**S1pr4 (Sphingosine 1-phosphate receptor 4) in Mus musculus**

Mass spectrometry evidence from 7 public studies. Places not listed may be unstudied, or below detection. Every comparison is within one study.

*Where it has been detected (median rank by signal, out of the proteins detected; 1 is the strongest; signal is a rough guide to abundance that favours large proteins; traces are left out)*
* T-cell blasts — no. 1700 of 4100 (1 study)

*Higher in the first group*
* FOXK1 overexpression vs empty vector, non-stimulated — primary CD4+ T cells from mice transduced with a Foxk1 vector vs primary CD4+ T cells from mice transduced with an empty vector — 1.7x (n=4)

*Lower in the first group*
* activated vs naive — primary B cells from mouse lymph nodes — quantified only in Naive (n=3)
* anti-IgM (40 h) vs naive — B cells purified from lymph nodes of adult C57BL/6 mice — 6.6x (n=3)
* anti-IgM + anti-CD40 + IL-4 (40 h) vs naive — B cells purified from lymph nodes of adult C57BL/6 mice — 5.9x (n=3)
* anti-IgM + IL-4 (40 h) vs naive — B cells purified from lymph nodes of adult C57BL/6 mice — 2.6x (n=3)
* Compound 27 Elovl1 inhibitor (7 days) vs vehicle — membrane fraction of bone marrow cells from INR leukemic mice co-cultured with bone marrow endothelial cells — 2.1x (n=3)
* CD3/CD28 activation for 24 h vs non-stimulated, empty vector — primary CD4+ T cells from mice transduced with an empty vector — 1.6x (n=4)
* CD3/CD28 activation for 48 h vs non-stimulated, empty vector — primary CD4+ T cells from mice transduced with an empty vector — 1.5x (n=4)
* CD3/CD28 stimulation for 48 h vs not stimulated, Foxk1 knockout — CD8+ T cells from wild-type mice — quantified only in KO unstimulated (n=4)
* anti-CD3 restimulation (4.5 h) vs IL-2 maintained unstimulated, both untreated — mouse cytotoxic T lymphocytes (CD8+ effector T cells) expanded in culture — 8.6x (n=4)
* bleomycin-induced fibrosis at day 28 vs healthy day 0 — lung tissue of mice — 2x (n=4)

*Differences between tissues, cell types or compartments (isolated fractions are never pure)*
* TIS vs parental cell lysate — Mus musculus T-cell blasts — 2.9x higher (n=3)